## Os02g0285300 Os02g0285300 protein, Oryza sativa [Q6K4S7]

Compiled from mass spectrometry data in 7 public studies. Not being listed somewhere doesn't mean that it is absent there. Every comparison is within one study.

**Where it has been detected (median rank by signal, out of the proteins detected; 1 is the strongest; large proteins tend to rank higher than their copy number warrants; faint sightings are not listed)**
  shoot — rank 86 of 4300 (1 study)
  shoot (Oryza sativa with Rhizoctonia solani) — rank 91 of 4300 (1 study)
  seedling — rank 260 of 4200 (1 study)
  leaf — rank 860 of 6800 (4 studies, 190 to 4800)
  seed — rank 1000 of 6000 (1 study)
  leaf (Oryza sativa with Schizotetranychus oryzae) — rank 350 of 510 (1 study)

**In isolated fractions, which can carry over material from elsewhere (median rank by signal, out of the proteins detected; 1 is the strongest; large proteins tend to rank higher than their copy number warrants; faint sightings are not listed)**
  shoot, extracellular vesicles (Oryza sativa with Rhizoctonia solani) — rank 2 of 3300 (1 study)
  shoot, extracellular vesicles — rank 4 of 3900 (1 study)
  etiolated seedling, plasma membrane — rank 56 of 1500 (1 study)
  leaf sheath, plasma membrane — rank 110 of 1900 (1 study)
  leaf, plasma membrane — rank 240 of 2000 (1 study)

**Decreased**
  Schizotetranychus oryzae infestation vs control — leaves of greenhouse-grown Oryza sativa cv. Nipponbare plants — 1.7-fold (n=3)

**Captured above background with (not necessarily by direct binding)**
  pull-down from GPX1-overexpressing line vs wild type — pull-downs from native extracts of 2-week-old rice seedlings — 3.3-fold (n=3)

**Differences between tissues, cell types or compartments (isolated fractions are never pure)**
  seed vs leaf — Oryza sativa — 8.6-fold higher (n=3)